# Rattus norvegicus Cript – Cysteine-rich PDZ-binding protein [Q792Q4]

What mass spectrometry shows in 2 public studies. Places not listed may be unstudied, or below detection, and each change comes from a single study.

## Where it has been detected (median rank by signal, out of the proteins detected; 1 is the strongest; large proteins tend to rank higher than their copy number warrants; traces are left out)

- cerebellar white matter: no. 2400 of 4900 (1 study)
- cerebellum molecular layer: no. 3200 of 5100 (1 study)
- INS-1E cells: no. 4900 of 10000 (1 study)

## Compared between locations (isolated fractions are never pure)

- Rattus norvegicus INS-1E cells; nucleus vs total lysate: 11x lower (n=3)